Mus musculus Ccdc15 Coiled-coil domain-containing protein 15

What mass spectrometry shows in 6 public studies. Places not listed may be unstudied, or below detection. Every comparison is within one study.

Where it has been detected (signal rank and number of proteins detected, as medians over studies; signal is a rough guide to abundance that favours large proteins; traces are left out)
- B cells	rank 4700 of 7500 (1 study)
- lung	rank 6800 of 9700 (1 study)

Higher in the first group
- sorted male germ cells from mouse testis; zygotene vs leptotene spermatocytes: 8.7x (n=3)
- sorted male germ cells from mouse testis; early pachytene vs zygotene spermatocytes: 2.9x (n=3)

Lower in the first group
- primary CD4+ T cells from mice transduced with an empty vector; CD3/CD28 activation for 48 h vs non-stimulated, empty vector: 3.1x (n=4)
- oocytes isolated from mouse ovaries; postnatal day 5 vs day 2: quantified only in P2 (n=6)
- sorted male germ cells from mouse testis; early diplotene vs late pachytene spermatocytes: 3.1x (n=3)
- in vitro polarised CD4+ T cells from spleen and lymph nodes of mice; pathogenic Th2 (TSLP + anti-GITR) vs classical Th2 polarisation, in HDAC1 knockout cells: 1.5x (n=4)